# krt57 (Keratin 57) in Xenopus tropicalis

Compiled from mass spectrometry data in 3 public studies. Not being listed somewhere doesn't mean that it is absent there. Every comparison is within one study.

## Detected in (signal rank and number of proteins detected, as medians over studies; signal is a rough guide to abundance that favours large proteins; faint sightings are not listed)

- toe tip — #10 of 2300 (1 study)
- stratum corneum — #4 of 290 (1 study)
- back skin — #25 of 2100 (1 study)
- toe tip with claw — #39 of 2100 (1 study)

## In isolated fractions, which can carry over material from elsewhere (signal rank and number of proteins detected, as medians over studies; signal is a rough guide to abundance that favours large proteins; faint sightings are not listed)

- skin, stratum corneum — #6 of 1200 (1 study)